YOD1 – Ubiquitin thioesterase OTU1, Gallus gallus

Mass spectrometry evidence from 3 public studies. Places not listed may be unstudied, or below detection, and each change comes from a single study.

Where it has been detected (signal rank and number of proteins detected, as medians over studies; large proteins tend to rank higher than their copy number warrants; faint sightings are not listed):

upper beak epithelium	no. 390 of 1500 (1 study)
egg tooth	no. 630 of 1400 (1 study)
brain	no. 2400 of 6300 (1 study)
chondrogenic micromass culture	no. 3800 of 5900 (1 study)